**Latent-transforming growth factor beta-binding protein 4 (LTBP4) in Homo sapiens**

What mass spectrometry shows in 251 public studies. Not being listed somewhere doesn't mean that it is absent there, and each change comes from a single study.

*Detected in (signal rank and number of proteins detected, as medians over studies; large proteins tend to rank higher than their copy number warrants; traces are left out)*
• carotid atherosclerotic plaque	rank 360 of 4400 (1 study)
• mitral valve	rank 160 of 780 (1 study)
• thoracic aorta	rank 530 of 6800 (1 study)
• tumor	rank 590 of 6200 (1 study)
• coronary artery	rank 240 of 880 (1 study)
• chorionic villus	rank 210 of 680 (1 study)
• inner annulus fibrosus	rank 260 of 970 (1 study)
• urine	rank 300 of 1300 (8 studies, middle half 220 to 400)
• amnion	rank 390 of 2100 (1 study)
• outer annulus fibrosus	rank 360 of 1500 (1 study)
• carotid artery	rank 360 of 1200 (2 studies, 170 to 550)
• midbrain organoids	rank 860 of 6300 (1 study)
• nucleus pulposus	rank 310 of 830 (1 study)
• cerebrospinal fluid	rank 340 of 920 (17 studies, middle half 270 to 380)
• pancreatic neuroendocrine neoplasm	rank 940 of 7000 (1 study)
• amniotic fluid	rank 490 of 1700 (2 studies, 120 to 860)
• lentoid bodies	rank 1100 of 8700 (1 study)
• sural nerve	rank 360 of 920 (1 study)
• lymph node perfusate	rank 460 of 1500 (1 study)
• NP/inner annulus fibrosus	rank 380 of 990 (1 study)
• umbilical artery	rank 270 of 500 (1 study)
• gastric tumor stroma	rank 490 of 1500 (1 study)
• thyroid	rank 600 of 1900 (1 study)
• colorectal adenoma	rank 1000 of 5200 (2 studies, 850 to 1200)
• transplanted colon organoids	rank 970 of 4700 (1 study)
• femoral artery	rank 890 of 3600 (1 study)
• aortic valve	rank 940 of 3800 (1 study)
• meningioma	rank 500 of 1100 (1 study)
• left atrium	rank 1200 of 5300 (1 study)
• right atrium	rank 1200 of 5200 (2 studies, 840 to 1500)
• left ventricle myocardium	rank 900 of 2800 (1 study)
• anus	rank 870 of 2600 (1 study)
• dermis	rank 490 of 810 (1 study)
• synovial membrane	rank 1500 of 7000 (1 study)
• pancreatic stroma	rank 1400 of 5300 (1 study)
• pancreatic tumor	rank 1400 of 5100 (4 studies, 1300 to 2200)
• pancreatic tumor stroma	rank 850 of 1900 (1 study)
• choroid plexus organoids	rank 1600 of 6300 (1 study)
• intestine	rank 960 of 2400 (2 studies, 520 to 1400)
• heart	rank 1400 of 4300 (2 studies, 1300 to 1400)
• esophagus	rank 1600 of 5900 (2 studies, 1400 to 1800)
• left ventricle	rank 1500 of 5600 (4 studies, 1300 to 2400)
• skin	rank 1400 of 4700 (5 studies, 1000 to 3100)
• BT40 cells	rank 1500 of 4600 (1 study)
• D283 Med cells	rank 2200 of 9600 (1 study)
• interventricular septum	rank 1700 of 5400 (1 study)
• kidney tubulointerstitium	rank 2000 of 6800 (1 study)
• ovary	rank 1200 of 2300 (1 study)
• urinary bladder	rank 1700 of 4600 (1 study)
• ovarian carcinoma	rank 1700 of 4400 (1 study)
• adrenal gland	rank 2100 of 6900 (2 studies, 220 to 3900)
• myocardium	rank 1300 of 2800 (1 study)
• colon	rank 1700 of 4300 (7 studies, 340 to 2800)
• infrarenal aorta	rank 1300 of 2300 (1 study)
• lung	rank 1500 of 3400 (7 studies, 890 to 6100)
• heart left ventricle	rank 2000 of 5500 (3 studies, 1800 to 3700)
• prostate	rank 1400 of 2500 (3 studies, 740 to 2700)
• ileum	rank 1600 of 3500 (1 study)
• colon submucosa/wall	rank 1500 of 3000 (1 study)
• liver metastasis	rank 2400 of 7000 (1 study)
• colorectal tumor	rank 2200 of 6100 (3 studies, 1700 to 3800)
• kidney	rank 2100 of 5200 (2 studies, 1700 to 2400)
• lung tumor	rank 2400 of 6800 (2 studies, 1300 to 3400)
• uterine fluid	rank 1500 of 2400 (1 study)
• stem cell-derived cardiomyocyte aggregates	rank 1900 of 4000 (1 study)
• iPSC-derived cardioids	rank 2100 of 4600 (1 study)
• MRC-5 cells	rank 1900 of 3600 (2 studies, 490 to 3200)
• colon mucosa	rank 1900 of 3700 (4 studies, 710 to 2100)
• fibroblastic foci	rank 1600 of 2700 (1 study)
• cerebral organoids	rank 2600 of 6800 (2 studies, 1600 to 3500)
• thyroid gland	rank 2000 of 4100 (2 studies, 1900 to 2100)
• ovarian tumor	rank 2500 of 6400 (1 study)
• skeletal muscle	rank 2000 of 4000 (2 studies, 1500 to 2600)
• IGROV1 cells	rank 2300 of 5200 (1 study)
• right atrial appendage	rank 2000 of 3900 (1 study)
• Burkitt lymphoma tumor	rank 2300 of 4900 (1 study)
• jejunal mucosa	rank 2600 of 6400 (1 study)
• endometrium	rank 2100 of 4000 (1 study)
• temporal artery	rank 2200 of 4200 (1 study)
• melanoma	rank 2700 of 6100 (2 studies, 2500 to 2800)
• craniopharyngioma	rank 2200 of 3600 (1 study)
• kidney tubules	rank 2500 of 5000 (1 study)
• Merkel cell carcinoma xenograft tumor (Homo sapiens with Mus musculus)	rank 3700 of 11000 (1 study)
• iPSC-derived retinal pigment epithelium	rank 3200 of 7600 (1 study)
• OVSAHO cells	rank 2600 of 5000 (1 study)
• iPSC-derived cardiomyocytes	rank 3900 of 11000 (1 study)
• liver spheroids	rank 2900 of 5900 (1 study)
• A2780 cells	rank 2600 of 4900 (1 study)
• KURAMOCHI cells	rank 2700 of 5100 (1 study)
• occipital artery	rank 2500 of 4200 (1 study)
• teratoma	rank 2300 of 3400 (1 study)
• medulloblastoma	rank 3500 of 7700 (2 studies, 3400 to 3700)
• exocrine pancreas parenchyma	rank 3100 of 5900 (1 study)
• medulloblastoma tumor	rank 3700 of 8300 (1 study)
• HUVEC	rank 3800 of 8500 (1 study)
• K562 cells	rank 3700 of 7600 (4 studies, 2600 to 5200)
• renal proximal tubular epithelial cells	rank 3700 of 7500 (1 study)
• ES-2 cells	rank 3000 of 4800 (1 study)
• DKFZ-BT40 cells	rank 3200 of 5600 (1 study)
• nasal mucosa	rank 2700 of 4000 (1 study)
• HFFF-TERT fibroblasts (Homo sapiens with Human betaherpesvirus 5)	rank 3900 of 7800 (1 study)
• renal proximal tubular epithelial cells (Homo sapiens with BK polyomavirus)	rank 3800 of 7500 (1 study)
• HEL cells	rank 3300 of 5500 (1 study)
• U2OS cells	rank 4000 of 8000 (3 studies, 2100 to 4800)
• pancreas	rank 3500 of 6400 (2 studies, 3300 to 3800)
• metastatic pancreatic ductal adenocarcinoma tumor	rank 3700 of 7000 (1 study)
• tonsil	rank 3200 of 5000 (1 study)
• iPSC-derived astrocytes	rank 3800 of 6900 (2 studies, 3200 to 4400)
• MRC-5 cells (Homo sapiens with Simian adenovirus Y25 with Severe acute respiratory syndrome coronavirus 2)	rank 3500 of 5900 (1 study)
• breast	rank 4000 of 7300 (1 study)
• colon organoids	rank 4100 of 7500 (1 study)
• JHOC-5 cells	rank 3900 of 6900 (2 studies, 2400 to 5500)
• colon goblet cells	rank 3900 of 6800 (1 study)
• liver endothelial cells	rank 4400 of 8400 (1 study)
• pleura	rank 3600 of 5500 (1 study)
• proximal tubular epithelial cells	rank 3900 of 6400 (1 study)
• EA.hy926 cells	rank 4400 of 7900 (2 studies, 3400 to 5400)
• aortic endothelial cells	rank 4700 of 8600 (1 study)
• mesenchymal stem cells	rank 4100 of 6300 (1 study)
• DKFZ-BT66 cells	rank 4000 of 5700 (1 study)
• kidney cortex	rank 4100 of 6200 (1 study)
• liver	rank 4100 of 6000 (5 studies, 1900 to 4700)
• endothelial colony forming cells	rank 4900 of 8300 (1 study)
• brain endothelial cells	rank 5100 of 8500 (1 study)
• urothelial cells (Homo sapiens with BK polyomavirus)	rank 4900 of 7500 (1 study)
• HCT116 cells	rank 5500 of 9100 (2 studies, 3700 to 7200)
• cancer cell lines	rank 4900 of 7300 (1 study)
• leukemic stem/progenitor cells	rank 5200 of 7800 (1 study)
• ARPE-19 cells	rank 5400 of 8300 (1 study)
• urothelial cells	rank 5100 of 7500 (1 study)
• kidney endothelial cells	rank 5500 of 8500 (1 study)
• mobilized peripheral blood CD34+ cells	rank 5500 of 8300 (1 study)
• cardiac endothelial cells	rank 5600 of 8400 (1 study)
• head and neck squamous cell carcinoma tumor	rank 6000 of 9200 (1 study)
• JJN-3 cells	rank 5800 of 8400 (1 study)

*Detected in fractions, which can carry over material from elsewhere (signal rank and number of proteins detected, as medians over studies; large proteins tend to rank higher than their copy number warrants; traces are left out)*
• UM-UC-3 cells, extracellular matrix	rank 8 of 650 (1 study)
• aorta, anion exchange early peak	rank 20 of 1200 (1 study)
• T24 cells, extracellular matrix	rank 32 of 880 (1 study)
• aorta, anion exchange late peak	rank 46 of 1200 (1 study)
• HEK293 cells, culture medium	rank 110 of 2500 (1 study)
• RPE-1 cells, cell-derived extracellular matrix	rank 91 of 1200 (1 study)
• aorta, whole extract	rank 97 of 1200 (1 study)
• BxPC-3 cells, culture medium	rank 150 of 2600 (1 study)
• lung fibroblasts, extracellular matrix	rank 85 of 850 (1 study)
• AsPC-1 cells, culture medium	rank 110 of 1300 (1 study)
• cerebrospinal fluid, extracellular vesicles	rank 130 of 1300 (1 study)
• blood vessel organoids, secretome	rank 89 of 510 (1 study)
• colorectal cancer organoids, culture medium	rank 260 of 3700 (1 study)
• HCT116 cells, culture medium	rank 220 of 2500 (1 study)
• iPSC-derived cardiomyocytes, culture medium	rank 180 of 1500 (1 study)
• U2OS cells, SDS-insoluble fraction	rank 140 of 1000 (1 study)
• cerebral organoids, extracellular vesicles	rank 170 of 1300 (1 study)
• HBEC34-KT cells, culture medium	rank 340 of 5000 (1 study)
• MDA-MB-231 cells, culture medium	rank 270 of 2800 (2 studies)
• NB-19 cells, culture medium	rank 150 of 750 (1 study)
• Kelly cells, culture medium	rank 140 of 690 (1 study)
• aortic valve, core matrisome extract	rank 150 of 740 (1 study)
• cerebrospinal fluid, bead-enriched fraction	rank 250 of 1500 (1 study)
• LoVo cells, culture medium	rank 310 of 2100 (1 study)
• fibroblasts, culture medium	rank 220 of 970 (2 studies, 100 to 330)
• HS-5 cells, culture medium	rank 320 of 1900 (1 study)
• iPSC-derived cardiac fibroblast matrix, decellularized extracellular matrix	rank 550 of 5700 (1 study)
• cancer-associated fibroblasts, culture medium	rank 350 of 2300 (2 studies, 82 to 610)
• amniotic fluid, depleted of abundant proteins (Homo sapiens with Human cytomegalovirus)	rank 250 of 960 (1 study)
• brain microvascular endothelial cells, extracellular vesicles	rank 330 of 1500 (1 study)
• lung, insoluble fraction	rank 350 of 1400 (1 study)
• PANC-1 cells, culture medium	rank 470 of 2200 (2 studies, 260 to 680)
• LoVo cells, extracellular vesicles	rank 460 of 2000 (1 study)
• aorta, heparin cation exchange peak	rank 470 of 1900 (1 study)
• lung, extracellular vesicles	rank 480 of 1800 (1 study)
• stem cells from human exfoliated deciduous teeth, culture medium	rank 520 of 2100 (1 study)
• adipocytes, culture medium	rank 450 of 1600 (1 study)
• dental pulp stem cells, culture medium	rank 560 of 2300 (1 study)
• MDA-MB-231 cells, extracellular vesicles	rank 520 of 1900 (1 study)
• iPSC-derived astrocytes, culture medium	rank 690 of 3100 (1 study)
• SW480 cells, culture medium	rank 770 of 3700 (2 studies, 200 to 1300)
• colorectal cancer cell lines, culture medium	rank 1100 of 4100 (1 study)
• lung cancer cell lines, culture medium	rank 1200 of 4100 (1 study)
• cerebral cortex, microvessels	rank 1600 of 6100 (1 study)

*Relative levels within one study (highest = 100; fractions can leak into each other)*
• thyroid cancer cells 100, bone cancer cell lines 48, endometrium cancer cell lines 44, biliary tract cancer cell lines 38, down to kidney cancer cell lines 11
• NALM-6 cells 100, Kasumi-2 cells 46, BE-13 cells 43, 697 cells 42, down to COG-LL-355h cells 10
• white adipose tissue 100, stromal vascular fraction 52
• cancer-associated fibroblasts culture medium 100, colorectal cancer cell lines culture medium 61, lung cancer cell lines culture medium 51, pancreatic cancer cell lines culture medium 43
• gastric tumor stroma 100, gastric tumor tissue immune cells 22, gastric tumor tissue 9
• fractions of aorta: anion exchange early peak 100, anion exchange late peak 21, whole extract 8
• fractions of aorta: anion exchange late peak 100, whole extract 51, heparin cation exchange peak 5

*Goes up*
• human ASC/TERT1 adipose-derived mesenchymal stem cells carrying an empty vector | osteogenic induction for 14 days vs growth medium (day 0), mock control cells | 16x (n=3)
• human ASC/TERT1 adipose-derived mesenchymal stem cells carrying a control shRNA vector | osteogenic induction for 14 days vs growth medium (day 0), control shRNA cells | 13x (n=3)
• brain microvessels isolated from post-mortem human cortex | development group (neonates and infants) vs children and adults | 9.2x (n=10)
• embryoid bodies differentiated from human HS980 embryonic stem cells vs human HS980 embryonic stem cells | embryoid body differentiation vs undifferentiated stem cells | 1.8x (n=3)
• left ventricular myocardium of adult women | non-peripartum cardiomyopathy vs healthy donors | 1.7x (n=4)
• human HEK cells with inducible His-tagged SPG7 | doxycycline-induced SPG7 E409Q vs uninduced (DMSO) | 1.9x (n=5)
• human HT-1080 fibrosarcoma cells | elesclomol with CuCl2 vs vehicle (DMSO) | 1.4x (n=3)
• human HT-1080 fibrosarcoma cells | RSL3 vs vehicle (DMSO) | 1.3x (n=3)
• H9 human embryonic stem cells differentiating into induced neurons by NGN2 induction | day 6 vs day 0 of neuronal differentiation | 2x (n=2)
• H9 human embryonic stem cells differentiating into induced neurons by NGN2 induction | day 8 vs day 0 of neuronal differentiation | 2.7x (n=2)
• H9 human embryonic stem cells differentiating into induced neurons by NGN2 induction | day 10 vs day 0 of neuronal differentiation | 2.5x (n=2)
• H9 human embryonic stem cells differentiating into induced neurons by NGN2 induction | day 12 vs day 0 of neuronal differentiation | 3x (n=2)
• human KOLF2.1J iPSCs differentiated into neurons in culture | day 3 of neuronal differentiation vs undifferentiated iPSCs | 9.7x (n=5)
• human K562 chronic myeloid leukemia cells and their imatinib-resistant derivative ImR | imatinib-resistant ImR vs parental K562, both drug-free | 1.3x (n=4)
• kidney organoids differentiated from human induced pluripotent stem cells | day 34 vs day 22 of differentiation | 7.3x (n=3)
• culture medium of human kidney PDGFRβ+ mesenchymal cells | TGF-β1 (24 h) vs untreated | 1.5x (n=3)
• culture medium of human kidney PDGFRβ+ mesenchymal cells | TGF-β1 (48 h) vs untreated | 1.4x (n=3)
• culture medium of human kidney PDGFRβ+ mesenchymal cells | TGF-β1 (72 h) vs untreated | 1.5x (n=3)
• formalin-fixed paraffin-embedded liver tissue from patients with hepatocellular carcinoma | lymphocyte-rich hepatocellular carcinoma vs adjacent normal tissue | 2.3x (n=13)
• RIPA-soluble protein fraction of human liver tissue | severe alcohol-related hepatitis vs healthy liver | 5.2x (n=11)
• RIPA-soluble protein fraction of human liver tissue | severe alcohol-related hepatitis vs alcohol-related cirrhosis | 2x (n=12)
• human mesenchymal stem cells during induced adipogenic differentiation | day 2 vs day 0 of adipogenic induction, no inhibitor | 1.9x (n=3)
• conditioned medium of human pancreatic stellate cells | crenolanib vs PDGFB | 1.6x (n=3)
• conditioned medium of placenta-derived mesenchymal stromal cells from human donors | IL-1β priming vs unprimed | 1.7x (n=3)
• human SU-DHL-6 diffuse large B cell lymphoma cells | EZH2 inhibitor vs DMSO | 1.9x (n=4)
• human SU-DHL-6 diffuse large B cell lymphoma cells | DOT1L inhibitor plus EZH2 inhibitor vs DMSO | 2.6x (n=4)

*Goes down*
• human A431 epidermoid carcinoma cells | gefitinib (48 h) vs untreated, both with control siRNA | 1.7x (n=3)
• adrenal gland tissue from children | adrenocortical tumour vs normal adrenal tissue | 6.5x (n=32)
• extracellular vesicles isolated from human amniotic fluid | term vs second trimester gestation | quantified only in Second trimester (n=6)
• surgically resected breast tissue from patients with triple-negative breast cancer | triple-negative breast tumor vs matched adjacent non-tumor tissue | 2.8x (n=9)
• cerebrospinal fluid from human donors | 0.1% blood spike-in vs no blood | 2.4x (n=4)
• cerebrospinal fluid from human patients | subarachnoid hemorrhage vs control | 1.4x (n=4)
• conditioned medium of human H1299 leader subpopulation cells vs conditioned medium of human H1299 follower subpopulation cells | leader vs follower subpopulation | 6.2x (n=4)
• culture medium of human HaCaT keratinocytes | V8 protease (24 h) vs vehicle control | 3.7x (n=5)
• human HCT116 colorectal cancer cells | CSC-enriched spheroids in serum-free 3D culture vs adherent parental cells in serum-containing medium | 2.6x (n=3)
• human HEK293T cells | MLN4924 vs DMSO in cysteine-free medium | 1.9x (n=4)
• human HMC3 microglial cells | narciclasine (24 h) vs DMSO | 2.1x (n=3)
• human HMC3 microglial cells | Torin2 (24 h) vs DMSO | 2.2x (n=3)
• proliferative early-passage human IMR90 lung fibroblasts | Inflachromene (5 days) vs untreated | 2.3x (n=3)
• iPSC-derived kidney organoids at day 20 of differentiation | hypoxia (1% O2, 48 h) vs normoxia at day 20 | 2.1x (n=4)
• early-stage non-small cell lung cancer tumours | large cell carcinoma vs adenocarcinoma | 1.4x (n=22)
• serum-free culture medium of human MDA-MB-231 breast cancer cells | palbociclib (7 days) vs DMSO | 1.5x (n=3)
• human MRC-5 lung fibroblast cells | baicalein vs control, both stimulated with TGF-β1 | 1.9x (n=3)
• human induced pluripotent stem cell-derived retinal pigment epithelium monolayers | 12 h after enzymatic dissociation vs undissociated monolayer | 3.2x (n=3)
• human induced pluripotent stem cell-derived retinal pigment epithelium monolayers | 48 h after enzymatic dissociation vs undissociated monolayer | 2.4x (n=3)
• full-thickness skin biopsies from leg wounds of healthy older adults | 7 days after wounding vs 1 day after wounding | 1.9x (n=14)
• urine of adult people | CKD stage 3 vs healthy controls | 4.2x (n=6)
• tissue-engineered human veins | reconditioning with whole blood vs decellularized | 1.4x (n=15)

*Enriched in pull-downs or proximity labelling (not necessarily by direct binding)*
• anti-p62 immunoprecipitates from human A549 cells vs IgG control immunoprecipitates from human A549 cells | p62 pull-down vs IgG control, untreated cells | quantified only in p62 IP untreated (n=4)
• anti-GFP pull-downs from human HEK293T cells transiently expressing GFP-fusion proteins | GFP-TRIB3 N-terminal deletion pull-down vs GFP alone | 16x (n=3)
• anti-GFP pull-downs from human HEK293T cells transiently expressing GFP-fusion proteins | GFP-TRIB3 C-terminal deletion pull-down vs GFP alone | 13x (n=3)
• culture medium of human 293T cells | biotinylated glycoproteins vs non-biotinylated background, parental cells | quantified only in PAR secretome (n=4)

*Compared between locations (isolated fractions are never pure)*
• guanidine-HCl extracts of thoracic aortic aneurysm tissue from patients | anion exchange late peak vs protein extract | 1.9x higher (n=4)
• guanidine-HCl extracts of thoracic aortic aneurysm tissue from patients | anion exchange early peak vs protein extract | 12x higher (n=3)
• guanidine-HCl extracts of thoracic aortic aneurysm tissue from patients | anion exchange late peak vs early peak | 4.6x lower (n=3)
• guanidine-HCl extracts of thoracic aortic aneurysm tissue from patients | heparin cation exchange peak vs protein extract | 11x lower (n=4)
• Homo sapiens | blood outgrowth endothelial cells vs umbilical vein endothelial cells, both untreated | 5.6x lower (n=3)
• Homo sapiens cerebrospinal fluid | extracellular vesicles vs input CSF | 5x higher (n=2, technical repeats)
• conditioned medium of human DiFi colorectal cancer cells | supermeres vs extracellular vesicle pellet, 2D culture | quantified only in Supermere 2D (n=3)
• conditioned medium of human DiFi colorectal cancer cells | supermeres vs extracellular vesicle pellet, 3D culture | 13x higher (n=3)
• Homo sapiens | tumor cell regions vs cancer-associated fibroblast regions | 11x lower (n=3)
• serum-free conditioned medium of human MRC5 lung fibroblasts | extracellular vesicle fraction vs soluble factor fraction | 2.9x lower (n=5)
• Homo sapiens | stroma vs tumor epithelium | 7.6x higher (n=15)
• Homo sapiens | tumor cell compartment vs stroma compartment, primary tumor | quantified only in Primary stroma (n=12)
• Homo sapiens | whole adipose tissue vs stromal vascular fraction | 1.8x higher (n=7)